DNA excision repair protein ERCC-6 (ERCC6), Homo sapiens [Q03468]

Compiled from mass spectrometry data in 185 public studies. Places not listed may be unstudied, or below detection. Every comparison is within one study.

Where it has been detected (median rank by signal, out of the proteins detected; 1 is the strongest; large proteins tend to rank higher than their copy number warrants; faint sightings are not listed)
* ARPE-19 cells  rank 1200 of 8300 (1 study)
* C-33 A cells  rank 570 of 1400 (1 study)
* SiHa cells  rank 680 of 1400 (1 study)
* urothelial cells (Homo sapiens with BK polyomavirus)  rank 2000 of 7500 (1 study)
* urothelial cells  rank 2000 of 7500 (1 study)
* cultured breast cell line  rank 2000 of 6900 (1 study)
* amniotic fluid  rank 1100 of 1800 (1 study)
* D283 Med cells  rank 2600 of 9600 (1 study)
* THP-1 macrophages (Homo sapiens with Vaccinia virus)  rank 2600 of 7200 (1 study)
* hTERT RPE-1 cells  rank 2700 of 7100 (3 studies, 2000 to 4000)
* NCI-H1568 cells  rank 2800 of 7200 (1 study)
* RPE1 cells  rank 2200 of 4200 (2 studies, 2000 to 2400)
* A549 cells (Homo sapiens with Influenza A virus)  rank 3100 of 8600 (1 study)
* SCC13 cells  rank 2200 of 4400 (1 study)
* skin tumor  rank 2800 of 6500 (1 study)
* LS1034 cells  rank 3100 of 7900 (1 study)
* PANC-1 cells  rank 3200 of 8400 (1 study)
* skeletal muscle myotubes  rank 2100 of 3600 (1 study)
* PEO1 cells  rank 2800 of 6300 (1 study)
* BT-20 cells  rank 3300 of 8100 (1 study)
* aortic smooth muscle cells  rank 2700 of 5300 (1 study)
* NCI-H1975 cells  rank 3300 of 7900 (1 study)
* naive pluripotent stem cells  rank 2500 of 4300 (1 study)
* valve interstitial cells  rank 3300 of 7600 (1 study)
* Hs 578T cells  rank 2900 of 5800 (1 study)
* K029A cells  rank 3100 of 6300 (1 study)
* ovarian tumor  rank 3700 of 8900 (1 study)
* K562 cells  rank 3400 of 7500 (8 studies, middle half 2900 to 4400)
* dermal fibroblasts  rank 3000 of 5800 (2 studies, 1900 to 4100)
* HMy2.C1R cells  rank 3500 of 7700 (1 study)
* N/TERT-1 keratinocytes  rank 3300 of 6900 (1 study)
* fibroblasts (Homo sapiens with Murine respirovirus)  rank 3500 of 7300 (1 study)
* HaCaT cells  rank 3700 of 8400 (3 studies, 3500 to 4600)
* fibroblasts  rank 3500 of 7000 (2 studies, 3400 to 3500)
* SNU-C5 cells (Homo sapiens with Escherichia coli)  rank 4000 of 9100 (1 study)
* HUVEC  rank 3700 of 7900 (2 studies, 3000 to 4400)
* SNU-C5 cells  rank 3700 of 8000 (1 study)
* 22Rv1 cells  rank 3300 of 6200 (2 studies, 2200 to 4400)
* Flp-In T-REx 293 cells  rank 3900 of 8300 (1 study)
* HFFF-TERT fibroblasts (Homo sapiens with Human betaherpesvirus 5)  rank 3400 of 6200 (1 study)
* MIA PaCa-2 cells  rank 3200 of 5700 (6 studies, 2800 to 4200)
* A549 cells  rank 3900 of 7900 (3 studies, 220 to 6000)
* OVCAR-3 cells  rank 4100 of 8700 (2 studies)
* LX-2 cells  rank 3800 of 7300 (2 studies, 2800 to 4800)
* EA.hy926 cells  rank 4000 of 7900 (2 studies, 3500 to 4500)
* fibroblasts (Homo sapiens with Human betaherpesvirus 5)  rank 3700 of 6900 (1 study)
* trophoblast stem cells  rank 3000 of 4400 (1 study)
* QBI-293 cells  rank 3800 of 7000 (1 study)
* HT-29 cells  rank 4200 of 8600 (2 studies, 3500 to 4900)
* HaCaT cells (Homo sapiens with Human alphaherpesvirus 1)  rank 3500 of 5800 (1 study)
* LM3 cells  rank 3400 of 5300 (1 study)
* BLM cells  rank 4100 of 7700 (1 study)
* BT-549 cells  rank 4000 of 7200 (2 studies, 3900 to 4100)
* SUM159PT cells  rank 3900 of 6800 (2 studies, 3700 to 4100)
* BT-474 cells  rank 4300 of 8000 (2 studies, 4100 to 4400)
* HFFF-TERT fibroblasts (Homo sapiens with human cytomegalovirus)  rank 4100 of 7300 (1 study)
* NCI-H660 cells  rank 4700 of 9500 (1 study)
* placenta barrier model  rank 4100 of 7200 (1 study)
* EGI-1 cells  rank 3700 of 5800 (1 study)
* LM2 cells  rank 4200 of 7400 (1 study)
* HEK293T cells  rank 4400 of 8000 (6 studies, 2400 to 6000)
* MEL202 R625G-DEG cells  rank 4400 of 7900 (1 study)
* renal proximal tubular epithelial cells  rank 4300 of 7500 (1 study)
* RC-K8 cells  rank 4400 of 7800 (1 study)
* TEX cells  rank 4100 of 6800 (1 study)
* cerebral organoids  rank 3900 of 6100 (1 study)
* HMC3 cells  rank 4500 of 8100 (2 studies, 4000 to 4900)
* 2-cell embryo  rank 3900 of 6100 (1 study)
* VCaP cells  rank 4300 of 7100 (1 study)
* HEK293 cells  rank 4500 of 7800 (8 studies, middle half 4000 to 5100)
* JJN-3 cells  rank 4700 of 8400 (1 study)
* renal proximal tubular epithelial cells (Homo sapiens with BK polyomavirus)  rank 4500 of 7500 (1 study)
* OCI-Ly1 cells  rank 4600 of 7900 (1 study)
* kidney tubular epithelial cells  rank 5000 of 9200 (1 study)
* mesangial cells  rank 4300 of 6800 (1 study)
* HUVEC-CS cells  rank 4000 of 5900 (1 study)
* H1299 cells  rank 4600 of 7500 (2 studies, 4300 to 4900)
* EBC-1 cells  rank 4400 of 7100 (1 study)
* GAMG cells  rank 4300 of 6600 (1 study)
* PC-3 cells  rank 4900 of 8300 (2 studies, 4400 to 5400)
* MM.1S cells  rank 4700 of 7600 (2 studies, 4700 to 4800)
* MCF7 cells  rank 4900 of 8300 (5 studies, 3200 to 5200)
* A549 cells (Homo sapiens with Simian adenovirus Y25 with Severe acute respiratory syndrome coronavirus 2)  rank 4300 of 6400 (1 study)
* Ishikawa cells  rank 4500 of 6800 (1 study)
* SK-MEL-28 cells  rank 5800 of 11000 (1 study)
* U2OS cells  rank 5000 of 8100 (4 studies, 4500 to 5500)
* foreskin fibroblasts  rank 5300 of 9000 (1 study)
* A375 cells  rank 5200 of 8500 (2 studies, 5000 to 5300)
* LNCaP cells  rank 5000 of 7800 (2 studies, 4500 to 5500)
* gastric cancer cell lines  rank 4900 of 7500 (1 study)
* T47D cells  rank 4700 of 6900 (1 study)
* OECM-1 cells  rank 4700 of 6700 (1 study)
* SK-MEL-147 cells  rank 5100 of 8000 (1 study)
* embryoid bodies  rank 5500 of 9000 (1 study)
* SH-SY5Y cells  rank 5600 of 9500 (2 studies, 5400 to 5900)
* HCT116 cells  rank 5400 of 8700 (4 studies, 5100 to 5500)
* prostate cancer cells  rank 5800 of 9600 (1 study)
* DLD-1 cells  rank 5700 of 9300 (2 studies, 5400 to 6000)
* Jurkat cells  rank 5400 of 8400 (2 studies, 4900 to 5900)
* HT-1080 cells  rank 5400 of 8500 (2 studies, 5400 to 5500)
* embryonic stem cells  rank 5700 of 9300 (2 studies, 5600 to 5700)
* MDA-MB-468 cells  rank 6200 of 11000 (1 study)
* NCI-H929 cells  rank 5500 of 8500 (1 study)
* Calu-3 cells (Homo sapiens with Severe acute respiratory syndrome coronavirus 2)  rank 5100 of 7400 (1 study)
* LS180 cells  rank 6200 of 11000 (1 study)
* 1BR3-hTERT cells  rank 5200 of 7400 (1 study)
* trophectoderm-like cells  rank 5600 of 8600 (1 study)
* A431 cells  rank 5400 of 8000 (2 studies, 5400 to 5500)
* aortic endothelial cells  rank 5600 of 8600 (1 study)
* induced neurons  rank 5300 of 7600 (3 studies, 3200 to 6700)
* SK-MEL-2 cells  rank 5500 of 8000 (1 study)
* KYSE-270 cells  rank 5600 of 8300 (1 study)
* MDA-MB-231 cells  rank 5900 of 9300 (5 studies, 2300 to 6400)
* NCI-H2030 cells  rank 5400 of 7900 (1 study)
* brain endothelial cells  rank 5700 of 8500 (1 study)
* TT cells  rank 5600 of 8100 (1 study)
* HepG2 cells  rank 5700 of 8200 (3 studies, 5000 to 5900)
* head and neck squamous cell carcinoma tumor  rank 6100 of 9200 (1 study)
* iPSC-derived macrophages  rank 6100 of 9100 (1 study)
* Huh7 cells  rank 6700 of 11000 (1 study)
* T-REx-293 cells  rank 6200 of 8900 (1 study)
* 1321N1 cells  rank 6900 of 11000 (1 study)
* Merkel cell carcinoma xenograft tumor (Homo sapiens with Mus musculus)  rank 7000 of 11000 (1 study)
* iPSC-derived cardiomyocytes  rank 7200 of 11000 (1 study)

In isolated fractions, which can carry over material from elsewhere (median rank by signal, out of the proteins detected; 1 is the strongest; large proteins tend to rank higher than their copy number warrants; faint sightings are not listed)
* fibroblasts, nucleus  rank 2000 of 6600 (1 study)

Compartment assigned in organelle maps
* nucleus  U2OS cells, NCI-H1975 cells, NCI-H2009 cells, NCI-H727 cells, Flp-In 293 cells, HEK293 cells, SGBS preadipocytes, CFBE41o- cells
* high-density nucleosol, including ribosome  HCC827 cells, MCF7 cells, NCI-H322 cells, U251 cells

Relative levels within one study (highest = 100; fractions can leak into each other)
* upper aerodigestive tract cancer cell lines 100, esophagus cancer cell lines 98, urinary tract cancer cells 68, endometrium cancer cell lines 68, down to kidney cancer cell lines 40
* BT-549 cells 100, SK-BR-3 cells 82, HCC1187 cells 71, HCC1954 cells 70, down to MCF7 cells 42
* HCC1143 cells 100, HCC38 cells 98, T47D cells 92, BT-20 cells 72, down to CAL-51 cells 48
* BT-549 cells 100, MDA-MB-231 cells 81, SUM185PE cells 74, HCC1937 cells 69, down to HCC1599 cells 52
* TALL-104 cells 100, COG-LL-394h cells 83, Kasumi-10 cells 81, ALL-PO cells 74, down to KARPAS-45 cells 36
* RPE1 cells 100, HEK293T cells 36, U2OS cells 32, HCT116 cells 28
* NCI-H1975 cells 100, BLM cells 60, SK-MEL-147 cells 33, A431 cells 30, down to Jurkat cells 16
* PH5CM-LTb1 cells 100, Huh-6 cells 71, PH5CH-LTm cells 69, PH5CH cells 45, down to HepG2 cells 3

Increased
* CR-1-31-B (10 nM, 36 h) vs DMSO, in BRAF-inhibitor-resistant human A375R melanoma cells selected with PLX4032: 1.6-fold (n=4)
* invasive carcinoma vs FOXJ1-negative epithelium, in laser-microdissected epithelial cells from human fallopian tube lesions and high-grade serous carcinoma: 1.6-fold (n=6)
* heat shock vs control, in crude chromatin fraction of human HEK293 cells: 4.5-fold (n=3)
* heat shock followed by recovery vs control, in crude chromatin fraction of human HEK293 cells: 3.8-fold (n=3)
* Ngn2-induced neurons (18 days) vs hiPSCs, in human hiPSC-derived Ngn2-induced neurons vs human hiPSCs: 5.2-fold (n=2)
* day 1 vs day 0 of neuronal differentiation, in H9 human embryonic stem cells differentiating into induced neurons by NGN2 induction: 1.7-fold (n=2)
* day 2 vs day 0 of neuronal differentiation, in H9 human embryonic stem cells differentiating into induced neurons by NGN2 induction: 1.9-fold (n=2)
* day 4 vs day 0 of neuronal differentiation, in H9 human embryonic stem cells differentiating into induced neurons by NGN2 induction: 1.9-fold (n=2)
* day 6 vs day 0 of neuronal differentiation, in H9 human embryonic stem cells differentiating into induced neurons by NGN2 induction: 1.8-fold (n=2); this study has 3 more such comparisons
* day 7 of neuronal induction vs undifferentiated iPSCs, in human iPSC-derived cells carrying doxycycline-inducible NGN2, cultured feeder-free: 2.4-fold (n=3)
* day 14 of neuronal induction vs undifferentiated iPSCs, in human iPSC-derived cells carrying doxycycline-inducible NGN2, cultured feeder-free: 2.2-fold (n=3)
* day 17 of differentiation vs day 0, in human induced pluripotent stem cells differentiated into keratinocytes in culture: 1.6-fold (n=5)
* day 10 of neuronal differentiation vs undifferentiated iPSCs, in human KOLF2.1J iPSCs differentiated into neurons in culture: 1.6-fold (n=5)
* day 14 of neuronal differentiation vs undifferentiated iPSCs, in human KOLF2.1J iPSCs differentiated into neurons in culture: 1.6-fold (n=5)
* day 21 of neuronal differentiation vs undifferentiated iPSCs, in human KOLF2.1J iPSCs differentiated into neurons in culture: 1.6-fold (n=5)
* day 7 of differentiation vs day 0 iPSCs, in human Ff-I01 iPSCs differentiated into hepatocyte-like cells in 2D culture: 2.2-fold (n=3)
* day 9 of differentiation vs day 0 iPSCs, in human Ff-I01 iPSCs differentiated into hepatocyte-like cells in 2D culture: 2.5-fold (n=3)
* day 11 of differentiation vs day 0 iPSCs, in human Ff-I01 iPSCs differentiated into hepatocyte-like cells in 2D culture: 2.5-fold (n=3)
* day 13 of differentiation vs day 0 iPSCs, in human Ff-I01 iPSCs differentiated into hepatocyte-like cells in 2D culture: 2-fold (n=3)
* day 21 of differentiation vs day 0 iPSCs, in human Ff-I01 iPSCs differentiated into hepatocyte-like cells in 2D culture: 1.7-fold (n=3)
* 5 uM brequinar (7 days) vs DMSO, in human PaTu-8902 pancreatic cancer cells: 1.6-fold (n=3)
* 2% DMSO vs N2B27 medium without DMSO, in human naive pluripotent stem cells differentiated in 2D culture toward trophectoderm: 2-fold

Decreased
* 6 Gy irradiation (48 h) vs untreated, in PBRM1 knockout cells, in human 1BR3-hTERT immortalized fibroblasts: 1.5-fold (n=2)
* 22Rv1 prostate cancer cells vs benign RWPE-1 cells, both in MEM, in human 22Rv1 prostate cancer cells vs human RWPE-1 benign prostate epithelial cells: 1.6-fold (n=3)
* EBV infection (4 days) vs uninfected, in primary B cells isolated from human peripheral blood and cultured: 1.4-fold (n=3)
* EBV infection (7 days) vs uninfected, in primary B cells isolated from human peripheral blood and cultured: 1.4-fold (n=3)
* EBV infection (14 days) vs uninfected, in primary B cells isolated from human peripheral blood and cultured: 1.5-fold (n=3)
* EBV infection (28 days) vs uninfected, in primary B cells isolated from human peripheral blood and cultured: 1.8-fold (n=3)
* indisulam (24 h) vs DMSO, in human HCT116 cells: 2.5-fold (n=6)
* COX6B1 knockout vs wild type, in human HEK293 cells: quantified only in Wild type (n=3)
* cysteine-free medium vs complete medium (24 h), in human HEK293T cells: 1.6-fold (n=4)
* CDS2 knockout vs control sgRNA, in human K562 leukemia cells: 1.6-fold (n=4)
* long-term estrogen-deprived (LTED) cells in their own estrogen-free medium vs parental cells in normal medium, in human MCF7 breast cancer cells: 1.6-fold (n=3)
* palbociclib (7 days) vs DMSO, in serum-containing medium, in human MDA-MB-231 breast cancer cells: 1.3-fold (n=2)
* sotorasib (3 days) vs DMSO, in human pancreatic ductal adenocarcinoma cells: 1.9-fold (n=3)
* sotorasib (5 days) vs DMSO, in human pancreatic ductal adenocarcinoma cells: 1.9-fold (n=3)
* enlarged cells vs contact-inhibited cells, both in palbociclib for 6 days, in human RPE1 cells arrested in G1 with palbociclib: 1.8-fold (n=3)
* 10 µM TBBPA vs DMSO (8 days), in in vitro differentiated human SGBS adipocytes: 1.5-fold (n=4)
* differentiation for 10 days vs undifferentiated, wild type, in human SH-SY5Y neuroblastoma cells: 2.1-fold (n=3)

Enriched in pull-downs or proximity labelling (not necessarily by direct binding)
* GFP-RPB1 pull-down vs blocked beads, UV-irradiated wild-type cells, in GFP-Trap pull-downs from human cells expressing GFP-RPB1: 2-fold (n=4)
* HDAC1-FLAG pull-down vs control pull-down, in anti-FLAG pull-downs from human HAP1 cells: quantified only in HDAC1-FLAG (n=3)
* CSA-mClover pull-down vs untagged parental cell pull-down, in GFP-Trap pull-downs from chromatin-enriched extracts of human HCT116 cells: 8.5-fold (n=6)
* CSA-mClover pull-down vs untagged parental cell pull-down, untreated cells, in GFP-Trap pull-downs from chromatin-enriched extracts of human HCT116 cells: 14-fold (n=2)
* CSA-mClover pull-down vs untagged parental cell pull-down, UV-irradiated cells, in GFP-Trap pull-downs from chromatin-enriched extracts of human HCT116 cells: 8.4-fold (n=2)
* IRF9-TurboID vs TurboID-GFP, both with IFN-α2 for 20 min, in streptavidin pull-downs of biotinylated proteins from human MRC-5/hTERT lung fibroblasts expressing TurboID fusions: quantified only in IRF9 20 min (n=3)
* IRF9-TurboID vs TurboID-GFP, both with IFN-α2 for 120 min, in streptavidin pull-downs of biotinylated proteins from human MRC-5/hTERT lung fibroblasts expressing TurboID fusions: quantified only in IRF9 120 min (n=3)
* GFP-LEO1 pull-down vs blocked beads, UV-irradiated cells, in GFP-Trap pull-downs from human RPE1-hTERT cells expressing GFP-LEO1: 20-fold (n=4)
* GFP-CSB pull-down vs GFP-NLS alone, in anti-GFP pull-downs from the chromatin-enriched fraction of human U2OS cells expressing GFP-tagged proteins: 11000-fold (n=3)

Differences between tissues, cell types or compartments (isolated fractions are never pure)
* nuclear fraction vs cytoplasmic fraction, in Homo sapiens HEK293F cells: quantified only in nucleus input (n=4)
* HLE cells vs PH5CH hepatocytes, in Homo sapiens: 3-fold lower (n=3)

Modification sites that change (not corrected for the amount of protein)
* S1089 phosphorylation (A0A7P0T9G4): copanlisib plus subasumstat (24 h) vs vehicle control (24 h), in human pancreatic ductal adenocarcinoma cells: 1.6-fold higher (n=3)
* S1142 phosphorylation (Q03468): DYRK1A(WT)-SFB overexpression vs parental, in human RPE-1 retinal pigment epithelial cells: 1.4-fold higher (n=4)
* S1142 phosphorylation (Q03468): kinase-dead DYRK1A(K188R)-SFB vs wild-type DYRK1A-SFB overexpression, in human RPE-1 retinal pigment epithelial cells: 1.5-fold lower (n=4)
* S1142 phosphorylation (Q03468): additional 10% serum (10 min) vs untreated, in human SU-DHL-4 cells: 2.1-fold higher (n=4)
* S1345 phosphorylation (Q03468): 2 µM rosiglitazone vs solvent control, in differentiated human SGBS adipocytes at day 12: 3-fold lower (n=4)
* S1345 phosphorylation (Q03468): differentiated adipocytes (solvent) vs preadipocytes, in differentiated human SGBS adipocytes at day 12 vs human SGBS preadipocytes: quantified only in solvent (n=4)
* S1348 phosphorylation (Q03468): 2 µM rosiglitazone vs solvent control, in differentiated human SGBS adipocytes at day 12: quantified only in solvent (n=4)
* S1348 phosphorylation (Q03468): differentiated adipocytes (solvent) vs preadipocytes, in differentiated human SGBS adipocytes at day 12 vs human SGBS preadipocytes: quantified only in solvent (n=4)
* S1379 phosphorylation (Q03468): USP7 inhibitor (4 h) vs untreated, in human retinal pigment epithelial cells: 1.5-fold higher (n=2)
* S158 phosphorylation (Q03468): MRTX1257 (24 h) vs DMSO, in human MIA PaCa-2 pancreatic cancer cells: 1.9-fold lower (n=4)
* S158 phosphorylation (E7EV46): cisplatin for 24 h vs untreated, V5 control cells, in human OVCAR5 ovarian cancer cells: 1.8-fold lower (n=4)
* S158 phosphorylation (E7EV46): cisplatin for 24 h vs untreated, V5-CT45 cells, in human OVCAR5 ovarian cancer cells: 3-fold lower (n=4)
* S158 phosphorylation (Q03468): vvDD-IL2 vaccinia virus infection vs mock, in human PANC-1 pancreatic carcinoma cells: 1.3-fold lower (n=4)
* S158 phosphorylation (Q03468): DYRK1A(WT)-SFB overexpression vs parental, in human RPE-1 retinal pigment epithelial cells: 1.4-fold lower (n=4)
* S158 phosphorylation (Q03468): kinase-dead DYRK1A(K188R)-SFB vs wild-type DYRK1A-SFB overexpression, in human RPE-1 retinal pigment epithelial cells: 1.5-fold higher (n=4)
* S158 phosphorylation (P0DP91): 4 days vs 0 min of differentiation, in human pluripotent stem cells differentiating into cerebral organoids: 1.5-fold lower (n=4)
* S158 phosphorylation (P0DP91): 8 days vs 0 min of differentiation, in human pluripotent stem cells differentiating into cerebral organoids: 1.6-fold lower (n=4)
* S158 phosphorylation (P0DP91): 10 µM ALGERNON (72 h) vs untreated, in human U251 glioblastoma cells: 1.7-fold higher (n=4)
* S429 and/or S430 phosphorylation (E7EV46): cisplatin for 24 h vs untreated, V5-CT45 cells, in human OVCAR5 ovarian cancer cells: 2.2-fold higher (n=4)
* S429 and/or S430 phosphorylation (Q03468): 2 µM rosiglitazone vs solvent control, in differentiated human SGBS adipocytes at day 12: 2.9-fold lower (n=4)
* S486 and/or S489 phosphorylation (A0A7P0T9G4): copanlisib plus subasumstat (24 h) vs vehicle control (24 h), in human pancreatic ductal adenocarcinoma cells: 1.9-fold higher (n=3)
* T303 phosphorylation (Q03468): 10% serum (10 min) vs untreated, in human cardiac myocytes (HCM) in culture: 5-fold higher (n=4)
* T303 phosphorylation (Q03468): MRTX1257 (24 h) vs DMSO, in human MIA PaCa-2 pancreatic cancer cells: 1.6-fold lower (n=4)
* T303 phosphorylation (Q03468): DYRK1A(WT)-SFB overexpression vs parental, in human RPE-1 retinal pigment epithelial cells: 1.4-fold higher (n=4)
* T303 phosphorylation (Q03468): kinase-dead DYRK1A(K188R)-SFB vs wild-type DYRK1A-SFB overexpression, in human RPE-1 retinal pigment epithelial cells: 1.4-fold lower (n=4)